**Acetylglutamate kinase (argB) in Zymomonas mobilis [Q5NME2]**

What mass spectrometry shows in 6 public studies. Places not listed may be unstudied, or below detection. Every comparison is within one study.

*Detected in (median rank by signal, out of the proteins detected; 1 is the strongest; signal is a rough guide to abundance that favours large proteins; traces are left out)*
• cultured cells; #350 of 1500 (6 studies, 240 to 520)

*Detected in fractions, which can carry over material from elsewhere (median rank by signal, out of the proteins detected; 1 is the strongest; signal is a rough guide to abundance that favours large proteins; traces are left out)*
• cultured cells, culture medium; #320 of 1200 (1 study)

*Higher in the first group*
• Zymomonas mobilis ZM4 cultures grown anaerobically | 50% hydrolysate vs minimal medium | 1.5× (n=3)

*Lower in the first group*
• cell pellets of Zymomonas mobilis ZM4 expressing Caulobacter crescentus glycosyl hydrolase GH3 | cellobiose-adapted growth vs glucose growth | 1.7× (n=3)
• extracellular fraction (culture supernatant) of Zymomonas mobilis ZM4 expressing Caulobacter crescentus glycosyl hydrolase GH3 | cellobiose-adapted growth vs glucose growth | 2.4× (n=3)
• extracellular fraction (culture supernatant) of Zymomonas mobilis ZM4 expressing Caulobacter crescentus glycosyl hydrolase GH3 | sucrose-adapted growth vs glucose growth | 2.5× (n=3)